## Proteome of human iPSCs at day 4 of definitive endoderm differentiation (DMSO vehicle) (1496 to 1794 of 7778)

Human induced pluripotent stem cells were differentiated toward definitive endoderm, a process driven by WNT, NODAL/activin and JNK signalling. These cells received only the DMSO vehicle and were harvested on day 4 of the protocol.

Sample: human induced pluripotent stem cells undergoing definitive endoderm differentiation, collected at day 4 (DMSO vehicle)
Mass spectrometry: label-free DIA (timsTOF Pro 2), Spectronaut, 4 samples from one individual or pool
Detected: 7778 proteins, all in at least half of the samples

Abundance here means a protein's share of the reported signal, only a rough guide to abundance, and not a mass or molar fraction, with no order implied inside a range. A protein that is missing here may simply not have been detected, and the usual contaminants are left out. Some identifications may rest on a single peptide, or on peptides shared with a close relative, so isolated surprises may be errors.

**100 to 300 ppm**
ABCF1
ACTA2
ACVR2B
AFDN
AFF4
AGO1
AGTPBP1
AK2
ALDH6A1
ALPL
ANKHD1
ANKMY2
ANP32E
APOBEC3G
ARL6IP5
ARPC1A
ARRB1
ATP6AP1
BABAM2
BCAT1
BCCIP
BCKDK
BZW2
C16orf96
CCDC175
CCN2
CD2AP
CDC42EP4
CDC73
CDK4
CDK5RAP3
CDK6
CHMP5
CHORDC1
CLIC4
CLTA
CMTR1
COLGALT1
COX6B1
CRABP1
CYCS
DDX39A
DERA
DHX36
DHX37
DKC1
DNAJA3
DNAJB11
DNMT1
EIF1AX
ELAC2
ELL
ELOB
EMD
ENO3
ETFA
EXOSC1
FAF1
FAM234B
FAM50A
FLRT3
FRG1
FXR1
FXR2
GIT2
GLIPR2
GMPPA
GNA13
GNAQ
GOLGA2
GOLPH3L
GRSF1
GSS
GTF3C3
HAX1
HDAC2
HGS
HK2
HSDL1
HSPA14
HTATSF1
ITPA
IVNS1ABP
KATNB1
KIF2A
KYAT3
L1CAM
LEFTY2
LRBA
LRRFIP1
LUC7L2
MAP2K1
MAP3K7
MAP4K4
MMP14
MRPS16
MT-ATP6
MTCH2
MTDH
MTHFD1L
MYL9
NEDD8
NELFA
NOC3L
NT5DC1
NUFIP2
NUP54
NUP88
OGT
OSBPL1A
PAK1
PALLD
PCK2
PCNX3
PCYOX1
PDCD11
PDCD4
PDLIM5
PFDN1
PIAS2
PIGQ
PIR
PLOD1
PLOD3
POLR1B
POLR2B
PPP2R5C
PPP3CA
PPP4C
PPWD1
PRDX4
PRRC2A
PRRC2C
PRXL2A
PTK7
PWP2
RAB8B
RABIF
RAC3
RBM17
RETREG3
RHOC
RIOK2
RMI1
ROR2
RPL26
RPRD1B
SEC11A
SF3B4
SGTA
SLC2A1
SLC35B2
SLC38A7
SLTM
SNX3
SNX5
SPG7
SRSF11
SRSF5
SSNA1
STRN3
TBC1D13
TBCB
THUMPD1
TKFC
TM9SF2
TMED9
TMX2
TNPO3
TOMM70
TRIM24
TST
U2AF2
UBE2D1
UBE2F
UBE2R2
UBXN1
UCHL3
UTP18
VAT1L
YKT6
YTHDF1
ZBTB21
ZNF207
ZNF428
ZNF593
ZPR1

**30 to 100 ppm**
ABHD10
ABHD16A
ADNP
ALDH16A1
ANXA4
ARF6
ARFGAP1
ATP6V1H
AURKB
BLVRA
BMS1
CARMIL2
CD2BP2
CHTF8
CNBP
COPE
CTSZ
CYP51A1
DCTN1
DDI2
DNAJB5
DNAJC9
DYNLL1
EIF3K
ERO1A
ESRP1
EXOC4
EXOC7
EXOSC4
FKBP2
FNBP1L
GAMT
HADH
INPPL1
ITGAV
KIF11
LAMTOR4
LCMT1
MAGED2
MAGT1
MANEA
MAT2B
MOB1B
MPDU1
MPST
MRPL17
MRPL9
MYO6
NAGA
NAGK
NCKAP1
NDUFB10
NDUFB9
NME1
NOC2L
NOLC1
NOP16
NSL1
NUDCD3
NUDT10
OPA1
P4HA1
PCMT1
POLR2E
PPM1A
PPP6R3
PTMA
PTPA
PTPN1
PTPN2
PUS7
PYGL
QDPR
RAB8A
RAP1GDS1
RBBP7
RCOR1
REV1
RRAS2
SART1
SCAF4
SCD
SCP2
SCRIB
SEPTIN10
SERPINB1
SHMT1
SIN3A
SMAD1
SNRPF
SORD
SRP72
STRIP1
TAF15
TBL2
TES
TMED4
TRIP6
TSPAN31
TSR1
TXNRD1
UBA3
UBE2H
UBXN7
UFC1
USP10
UXS1
WDR36
WDR5
YES1
YTHDC1
ZC3H4